# Pseudomonas aeruginosa DNA gyrase subunit B (gyrB)

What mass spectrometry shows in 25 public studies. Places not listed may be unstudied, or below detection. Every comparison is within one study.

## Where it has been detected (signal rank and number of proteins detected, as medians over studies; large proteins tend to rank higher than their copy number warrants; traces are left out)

cultured cells (Pseudomonas aeruginosa with Pseudomonas phage WCHPA-P1) — rank 230 of 3400 (1 study)
cultured cells (Pseudomonas aeruginosa with Pseudomonas phage phiKZ) — rank 230 of 3000 (2 studies, 130 to 340)
cultured cells — rank 310 of 2300 (19 studies, middle half 140 to 420)
intracellular in epithelial cells (Pseudomonas aeruginosa with Homo sapiens) — rank 600 of 4200 (1 study)
cultured cells (Pseudomonas aeruginosa with Achromobacter xylosoxidans) — rank 400 of 840 (1 study)
pellicle biofilm — rank 690 of 1800 (1 study)

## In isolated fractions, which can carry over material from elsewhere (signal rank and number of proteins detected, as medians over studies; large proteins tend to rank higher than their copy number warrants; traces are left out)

cultured cells, cell surface — rank 190 of 930 (1 study)
cultured cells, soluble fraction — rank 320 of 2200 (1 study)
cultured cells, extracellular vesicles — rank 360 of 1800 (1 study)
cultured cells, membranes — rank 740 of 3600 (1 study)

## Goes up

nutrient-replete growth vs 48 h nitrogen starvation [Pseudomonas aeruginosa UCBPP-PA14 cells in MOPS minimal medium]: 2.1-fold (n=4)